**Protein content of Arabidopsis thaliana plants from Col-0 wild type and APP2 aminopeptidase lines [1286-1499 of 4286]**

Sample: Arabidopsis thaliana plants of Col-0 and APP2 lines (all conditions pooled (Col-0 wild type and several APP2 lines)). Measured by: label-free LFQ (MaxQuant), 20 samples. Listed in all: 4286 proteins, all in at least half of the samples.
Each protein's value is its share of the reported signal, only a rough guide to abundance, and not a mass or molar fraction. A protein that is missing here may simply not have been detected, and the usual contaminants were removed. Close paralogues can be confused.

- AT5G54760.4  75 ppm
- Cystathionine gamma-synthase 1, chloroplastic (CGS1) [P55217]  75 ppm
- AT5G62350.1_neo1  75 ppm
- KONJAC 1 (AT1G74910.1)  75 ppm
- Aminoaldehyde dehydrogenase ALDH10A9, peroxisomal (ALDH10A9) [Q9STS1]  75 ppm
- Diaminopimelate epimerase, chloroplastic (DAPF) [Q9LFG2]  74 ppm
- Annexin D2 (ANN2) [Q9XEE2]  74 ppm
- Polyadenylate-binding protein RBP47A (RBP47A) [F4I3B3]  74 ppm
- Very-long-chain 3-oxoacyl-CoA reductase 1 (KCR1) [Q8L9C4]  74 ppm
- Thioredoxin Y2, chloroplastic (At1g43560) [Q8L7S9]  74 ppm
- T-complex protein 1 subunit eta (CCT7) [Q9SF16]  74 ppm
- GlcCer-degrading enzyme (glucosylceramidase) 3 (AT4G10060.2)  74 ppm
- Methyl-CpG-binding domain-containing protein 10 (MBD10) [Q9XI36]  74 ppm
- Epimerase family protein SDR39U1 homolog, chloroplastic (GC1) [Q9SJU9]  74 ppm
- Actin-depolymerizing factor 3 (ADF3) [Q9ZSK4]  74 ppm
- Guanosine nucleotide diphosphate dissociation inhibitor 2 (GDI2) [O24653]  74 ppm
- Probable small nuclear ribonucleoprotein F (At4g30220) [Q9SUM2]  74 ppm
- Disease resistance protein RLM3 (RLM3) [Q9FT77]  73 ppm
- Subtilisin-like protease SBT1.8 (SBT1.8) [Q9ZUF6]  73 ppm
- Proteasome subunit beta type-2-A (PBD1) [O23714]  73 ppm
- Hevein-like preproprotein (HEL) [P43082]  73 ppm
- Probable glutathione peroxidase 2 (GPX2) [O04922]  73 ppm
- Tubulin beta-9 chain (TUBB9) [P29517]  73 ppm
- 26S proteasome regulatory subunit 6A homolog A (RPT5A) [Q9SEI2]  73 ppm
- NADH dehydrogenase [ubiquinone] 1 beta subcomplex subunit 3-A (At2g02510/At1g14450) [O64725]  73 ppm
- Threonine--tRNA ligase, mitochondrial 1 (THRRS) [O04630]  73 ppm
- NAD-dependent malic enzyme 2, mitochondrial (NAD-ME2) [Q8L7K9]  73 ppm
- Protease Do-like 8, chloroplastic (DEGP8) [Q9LU10]  73 ppm
- Membrane steroid-binding protein 2 (MSBP2) [Q9M2Z4]  73 ppm
- Anthranilate phosphoribosyltransferase, chloroplastic (PAT1) [Q02166]  73 ppm
- Delta-1-pyrroline-5-carboxylate dehydrogenase 12A1, mitochondrial (ALDH12A1) [Q8VZC3]  73 ppm
- Gamma carbonic anhydrase 1, mitochondrial (GAMMACA1) [Q9FWR5]  73 ppm
- Cysteine proteinase inhibitor 4 (CYS4) [Q84WT8]  73 ppm
- Uridine 5'-monophosphate synthase (PYRE-F) [Q42586]  73 ppm
- Tripeptidyl-peptidase 2 (TPP2) [F4JVN6]  72 ppm
- Glucose-6-phosphate isomerase, cytosolic (PGIC) [P34795]  72 ppm
- Probable N-acetyl-gamma-glutamyl-phosphate reductase, chloroplastic (At2g19940) [Q93Z70]  72 ppm
- Peptidyl-prolyl cis-trans isomerase FKBP13, chloroplastic (FKBP13) [Q9SCY2]  72 ppm
- Protein FATTY ACID EXPORT 3, chloroplastic (FAX3) [Q9ZVH7]  72 ppm
- Cell wall integrity/stress response component (At5g66090) [AT5G66090]  72 ppm
- Probable apyrase 5 (APY5) [Q6NQA8]  72 ppm
- ABC transporter F family member 1 (ABCF1) [Q9FJH6]  72 ppm
- K(+) efflux antiporter 1, chloroplastic (KEA1) [Q9ZTZ7]  72 ppm
- Transmembrane emp24 domain-containing protein p24beta3 (At3g22845) [Q9LIL4]  72 ppm
- MD-2-related lipid recognition domain-containing protein / ML domain-containing protein (At3g11780) [AT3G11780]  71 ppm
- Pyrophosphate--fructose 6-phosphate 1-phosphotransferase subunit alpha 1 (PFP-ALPHA1) [Q9SYP2]  71 ppm
- Cytosolic sulfotransferase 16 (SOT16) [Q9C9D0]  71 ppm
- Ubiquitin-conjugating enzyme E2 variant 1C (UEV1C) [Q9SJ44]  71 ppm
- Cysteine sulfinate desulfinase/cysteine desulfurase and related enzymes (At2g43945) [AT2G43945]  71 ppm
- Protein DJ-1 homolog A (DJ1A) [Q9FPF0]  71 ppm
- V-type proton ATPase subunit B2 (VHA-B2) [Q9SZN1]  71 ppm
- Photosystem I assembly protein Ycf4 (ycf4) [P56788]  71 ppm
- Peptide methionine sulfoxide reductase A3 (MSRA3) [Q9LY14]  71 ppm
- Glc-hypersensitive mutant 2, transaldolase 2 (AT5G13420.1_neo1)  71 ppm
- Large ribosomal subunit protein uL1x (RPL10AC) [P59231]  71 ppm
- N-terminal acetyltransferase A complex auxiliary subunit NAA15 (NAA15) [Q8VZM1]  71 ppm
- Universal stress protein PHOS32 (PHOS32) [Q8VYN9]  70 ppm
- Asparagine--tRNA ligase, chloroplastic/mitochondrial (SYNO) [O48593]  70 ppm
- T-complex protein 1 subunit epsilon (CCT5) [O04450]  70 ppm
- RGG repeats nuclear RNA binding protein A (RGGA) [O23523]  70 ppm
- Isopentenyl-diphosphate Delta-isomerase II, chloroplastic (IPP2) [Q42553]  70 ppm
- Outer envelope pore protein 16-3, chloroplastic/mitochondrial (OEP163) [O48528]  70 ppm
- Tyrosine aminotransferase (TAT) [Q9LVY1]  70 ppm
- Protein SGT1 homolog B (SGT1B) [Q9SUT5]  70 ppm
- ACT domain-containing protein ACR12 (ACR12) [Q9LZ23]  70 ppm
- Heavy metal-associated isoprenylated plant protein 7 (HIPP07) [Q9C5D3]  70 ppm
- Glutamyl-tRNA reductase-binding protein, chloroplastic (GLUTRBP) [Q9LU39]  70 ppm
- UDP-glycosyltransferase 74B1 (UGT74B1) [O48676]  70 ppm
- UDP-glycosyltransferase 88A1 (UGT88A1) [Q9LK73]  70 ppm
- 26S proteasome non-ATPase regulatory subunit 3 homolog A (RPN3A) [Q9LNU4]  69 ppm
- Succinate-semialdehyde dehydrogenase, mitochondrial (ALDH5F1) [Q9SAK4]  69 ppm
- Protein CHLOROPLAST J-LIKE DOMAIN 1, chloroplastic (CJD1) [Q93WG3]  69 ppm
- 3-isopropylmalate dehydrogenase 3, chloroplastic (IMDH3) [Q9SA14]  69 ppm
- Arginine--tRNA ligase, chloroplastic/mitochondrial (EMB1027) [O23247]  69 ppm
- Annexin D4 (ANN4) [Q9ZVJ6]  69 ppm
- ATPase 3, plasma membrane-type (AHA3) [P20431]  69 ppm
- At4g13500 (At4g13500) [AT4G13500]  69 ppm
- Probable plastid-lipid-associated protein 2, chloroplastic (PAP2) [O49629]  69 ppm
- GDP-mannose 4,6 dehydratase 2 (MUR1) [P93031]  69 ppm
- Glycerophosphodiester phosphodiesterase GDPDL3 (GDPDL3) [Q9SZ11]  69 ppm
- Glutamyl-tRNA reductase 1, chloroplastic (HEMA1) [P42804]  69 ppm
- 3-oxo-Delta(4,5)-steroid 5-beta-reductase (VEP1) [Q9STX2]  69 ppm
- Enoyl reductase (ER) domain-containing protein (At3g56460) [AT3G56460]  69 ppm
- PRA1 family protein F3 (PRA1F3) [Q9LIC6]  69 ppm
- Proteasome subunit beta type-5-A (PBE1) [O23717]  69 ppm
- biotin/lipoyl attachment domain containing 2, BCCP-Like Protein 1 (AT1G52670)  68 ppm
- AT4g39150/T22F8_50 (At4g39150) [AT4G39150]  68 ppm
- Chaperonin CPN60-like 1, mitochondrial (At2g33210) [Q8L7B5]  68 ppm
- Probable aldo-keto reductase 4 (At1g60710) [Q93ZN2]  68 ppm
- DUF7733 domain-containing protein (At5g23920) [AT5G23920]  68 ppm
- 2-C-methyl-D-erythritol 2,4-cyclodiphosphate synthase, chloroplastic (ISPF) [Q9CAK8]  68 ppm
- S-adenosyl-L-methionine-dependent methyltransferases superfamily protein (At1g55450) [AT1G55450]  68 ppm
- Uncharacterized protein At1g76010 (At1g76010) [AT1G76010]  68 ppm
- Glutamyl-tRNA(Gln) amidotransferase subunit B, chloroplastic/mitochondrial (GATB) [Q9FV81]  68 ppm
- 26S proteasome non-ATPase regulatory subunit 14 homolog (RPN11) [Q9LT08]  68 ppm
- Mitochondrial import receptor subunit TOM9-2 (TOM9-2) [Q9FNC9]  68 ppm
- Isoflavone reductase homolog P3 (At1g75280) [P52577]  68 ppm
- Serine carboxypeptidase-like 46 (SCPL46) [Q8VY01]  67 ppm
- Uncharacterized oxidoreductase At4g09670 (At4g09670) [Q9SZ83]  67 ppm
- Fatty-acid-binding protein 1 (FAP1) [Q9M1X2]  67 ppm
- SELENOPROTEIN O (AT5G13030)  67 ppm
- Coatomer subunit alpha-2 (At2g21390) [Q9SJT9]  67 ppm
- Oxygen-evolving enhancer protein 2-1, chloroplastic (PSBP1) [Q42029]  67 ppm
- Protein PLANT CADMIUM RESISTANCE 1 (PCR1) [Q9LQU2]  67 ppm
- Endochitinase At2g43590 (At2g43590) [O24658]  67 ppm
- Inositol-phosphate phosphatase (VTC4) [Q9M8S8]  67 ppm
- Very-long-chain enoyl-CoA reductase (ECR) [Q9M2U2]  67 ppm
- (thale cress) hypothetical protein (At3g59980) [AT3G59980]  67 ppm
- AT5G08570.3  67 ppm
- Ras-related protein RABA1a (RABA1A) [P28185]  66 ppm
- Phospho-2-dehydro-3-deoxyheptonate aldolase 1, chloroplastic (DHS1) [P29976]  66 ppm
- Thioredoxin-like protein HCF164, chloroplastic (HCF164) [O23166]  66 ppm
- Heat shock 70 kDa protein 10, mitochondrial (HSP70-10) [Q9LDZ0]  66 ppm
- (thale cress) hypothetical protein (At1g01170) [AT1G01170]  66 ppm
- DM2 domain-containing protein (At2g14880) [AT2G14880]  66 ppm
- Ferritin-4, chloroplastic (FER4) [Q9S756]  66 ppm
- Arabidopsis thaliana ozone-induced protein 1 (AT4G00860.1)  66 ppm
- Violaxanthin de-epoxidase, chloroplastic (VDE1) [Q39249]  66 ppm
- Clp protease adapter protein ClpF, chloroplastic (CLPF) [Q67Y99]  66 ppm
- Villin-3 (VLN3) [O81645]  66 ppm
- Acetyl-coenzyme A carboxylase carboxyl transferase subunit beta, chloroplastic (accD) [P56765]  66 ppm
- Histone deacetylase complex subunit SAP18 (At2g45640) [O64644]  65 ppm
- Hydroxyacylglutathione hydrolase cytoplasmic (GLX2-2) [O24496]  65 ppm
- Protein disulfide-isomerase 2-3 (PDIL2-3) [O48773]  65 ppm
- Soluble inorganic pyrophosphatase 2 (PPA2) [P21216]  65 ppm
- mitochondrial complex I ferredoxin (AT3G07480.1)  65 ppm
- Multicopper oxidase LPR2 (LPR2) [Q949X9]  65 ppm
- Serine hydroxymethyltransferase 3, chloroplastic (SHM3) [Q94JQ3]  65 ppm
- AT5G56350.1  65 ppm
- Probable pectinesterase/pectinesterase inhibitor 25 (PME25) [Q94CB1]  65 ppm
- Low-temperature-induced 78 kDa protein (RD29A) [Q06738]  65 ppm
- Protein CURVATURE THYLAKOID 1D, chloroplastic (CURT1D) [Q8LDD3]  64 ppm
- Tryptophan--tRNA ligase, chloroplastic/mitochondrial (OVA4) [Q8RXE9]  64 ppm
- Clathrin heavy chain 2 (CHC2) [Q0WLB5]  64 ppm
- 24-methylenesterol C-methyltransferase 2 (SMT2) [Q39227]  64 ppm
- Hexokinase-1 (HXK1) [Q42525]  64 ppm
- PORCUPINE, Sm protein E1 (AT2G18740.1)  64 ppm
- LIM domain-containing protein WLIM1 (WLIM1) [Q94JX5]  64 ppm
- EP1-like glycoprotein 1 (At1g78820) [Q9ZVA1]  64 ppm
- Protein ECERIFERUM 2 (CER2) [Q39048]  64 ppm
- embryo defective 2004 (AT1G10510)  64 ppm
- UMP-CMP kinase 3 (UMK3) [O04905]  64 ppm
- Peptidyl-prolyl cis-trans isomerase CYP19-3 (CYP19-3) [Q38867]  64 ppm
- Beta-amylase 2, chloroplastic (BAM2) [O65258]  64 ppm
- Protein TIC 40, chloroplastic (TIC40) [Q9FMD5]  64 ppm
- PRA1 family protein B2 (PRA1B2) [Q9SIY7]  64 ppm
- Protein REDUCED CHLOROPLAST COVERAGE 2 (REC2) [F4JKH6]  64 ppm
- Phosphoglucan, water dikinase, chloroplastic (GWD3) [Q6ZY51]  63 ppm
- 2-isopropylmalate synthase 1, chloroplastic (IPMS1) [Q9LPR4]  63 ppm
- Expansin-A11 (EXPA11) [Q9LNU3]  63 ppm
- Phragmoplastin DRP1A (DRP1A) [P42697]  63 ppm
- Eukaryotic translation initiation factor 4B3 (EIF4B3) [Q9SZP8]  63 ppm
- Pre-mRNA cleavage factor Im 25 kDa subunit 2 (CFIS2) [Q8GXS3]  63 ppm
- Tryptophan--tRNA ligase, cytoplasmic (At3g04600) [Q9SR15]  63 ppm
- Pyridoxal phosphate homeostasis protein (At1g11930) [AT1G11930]  63 ppm
- Ribulose bisphosphate carboxylase/oxygenase activase, chloroplastic (At1g73110) [AT1G73110]  63 ppm
- Probable methyltransferase PMT24 (At1g29470) [Q6NPR7]  63 ppm
- Adenine nucleotide alpha hydrolases-like superfamily protein (At2g47710) [AT2G47710]  63 ppm
- 3-hydroxyacyl-[acyl-carrier-protein] dehydratase (At5g10160) [AT5G10160]  63 ppm
- Chaperonin-like RbcX protein 2, chloroplastic (RBCX2) [Q8L9X2]  63 ppm
- Protein SUPPRESSOR OF QUENCHING 1, chloroplastic (SOQ1) [Q8VZ10]  63 ppm
- Pyrophosphate--fructose 6-phosphate 1-phosphotransferase subunit beta 2 (PFP-BETA2) [F4JGR5]  63 ppm
- Protein IN CHLOROPLAST ATPASE BIOGENESIS, chloroplastic (PAB) [Q94JY0]  63 ppm
- Large ribosomal subunit protein eL14z (RPL14A) [Q9SIM4]  63 ppm
- Aldehyde dehydrogenase family 3 member F1 (ALDH3F1) [Q70E96]  62 ppm
- Protease Do-like 2, chloroplastic (DEGP2) [O82261]  62 ppm
- Probable ADP-ribosylation factor GTPase-activating protein AGD9 (AGD9) [Q9FIQ0]  62 ppm
- Peptidyl-prolyl cis-trans isomerase FKBP62 (FKBP62) [Q38931]  62 ppm
- Protein RETICULATA-RELATED 3, chloroplastic (RER3) [Q9C9Z2]  62 ppm
- Mitogen-activated protein kinase 4 (MPK4/MPK11) [Q39024]  62 ppm
- haem-binding protein 5 (AT5G20140)  62 ppm
- Serine carboxypeptidase-like 42 (SCPL42) [Q9FH05]  62 ppm
- Probable desiccation-related protein LEA14 (LEA14) [O03983]  62 ppm
- Putative 4-hydroxy-4-methyl-2-oxoglutarate aldolase 1 (At3g02770) [Q9M8R9]  62 ppm
- Pyruvate dehydrogenase E1 component subunit beta-2, chloroplastic (PDH-E1 BETA) [Q9C6Z3]  62 ppm
- At1g10590/F20B24_1 (At1g10590) [AT1G10590]  62 ppm
- Large ribosomal subunit protein eL20w (RPL18AD) [Q8L7K0]  62 ppm
- T-complex protein 1 subunit alpha (CCT1) [P28769]  62 ppm
- WD-40 repeat-containing protein MSI4 (MSI4) [O22607]  62 ppm
- Maf-like protein (At5g66550) [AT5G66550]  62 ppm
- INVOLVED IN rRNA PROCESSING 3, BPA1-Like 1 (AT4G17720.1)  62 ppm
- ribosomal RNA processing 42 (AT3G07750.2)  62 ppm
- 26S proteasome non-ATPase regulatory subunit 12 homolog A (RPN5A) [Q9FIB6]  62 ppm
- 1-deoxy-D-xylulose-5-phosphate synthase, chloroplastic (DXS) [Q38854]  62 ppm
- Fasciclin-like arabinogalactan protein 1 (FLA1) [Q9FM65]  61 ppm
- Long-chain-fatty-acid--[acyl-carrier-protein] ligase AEE15, chloroplastic (AAE15) [Q8W471]  61 ppm
- Cytochrome P450 83A1 (CYP83A1) [P48421]  61 ppm
- Cytochrome c oxidase subunit 5b-2, mitochondrial (COX5B-2) [Q9SSB8]  61 ppm
- Protein transport protein SEC31 homolog B (SEC31B) [Q8L611]  61 ppm
- Gamma carbonic anhydrase 3, mitochondrial (GAMMACA3) [Q94AU7]  61 ppm
- Alpha/beta-Hydrolases superfamily protein (At3g47560) [AT3G47560]  61 ppm
- UDP-arabinopyranose mutase 1 (RGP1) [Q9SRT9]  61 ppm
- Heat shock 70 kDa protein 17 (HSP70-17) [F4JMJ1]  61 ppm
- Fe2OG dioxygenase domain-containing protein (At3g19010) [AT3G19010]  61 ppm
- 3-oxoacyl-[acyl-carrier-protein] synthase II, chloroplastic (KAS2) [Q9C9P4]  61 ppm
- Large ribosomal subunit protein eL19z (RPL19B) [Q9LUQ6]  61 ppm
- Universal stress protein A-like protein (At3g01520) [Q8LGG8]  61 ppm
- NADH dehydrogenase [ubiquinone] flavoprotein 1, mitochondrial (At5g08530) [Q9FNN5]  61 ppm
- secreted aspartic protease 1 (AT1G03230.1_neo1)  61 ppm
- T-complex protein 1 subunit zeta 1 (CCT6A) [Q9M888]  61 ppm
- Protein TRIGALACTOSYLDIACYLGLYCEROL 2, chloroplastic (TGD2) [Q9LTR2]  60 ppm
- AT3G08600.1_neo1  60 ppm
- Bifunctional dTDP-4-dehydrorhamnose 3,5-epimerase/dTDP-4-dehydrorhamnose reductase (NRS/ER) [Q9LQ04]  60 ppm
- PRA1 family protein D (PRA1D) [P93829]  60 ppm
- S1 domain-containing RBP (AT1G12800)  60 ppm
- Probable alpha-mannosidase At5g13980 (At5g13980) [Q8LPJ3]  60 ppm
- Guanosine deaminase (GSDA) [Q94BU8]  60 ppm
- Probable protein phosphatase 2C 76 (At5g53140) [Q94AT1]  60 ppm
- Uncharacterized protein At2g27730, mitochondrial (At2g27730) [Q9ZUX4]  60 ppm
- Farnesoic acid carboxyl-O-methyltransferase (FAMT) [Q9FYC4]  60 ppm
- AT5G33320.1_neo1  60 ppm
- Dihydroneopterin aldolase 2 (FOLB2) [Q9FM54]  60 ppm
- Glutaredoxin-C5, chloroplastic (GRXC5) [Q8GWS0]  60 ppm
- ATP-citrate synthase alpha chain protein 3 (ACLA-3) [O80526]  60 ppm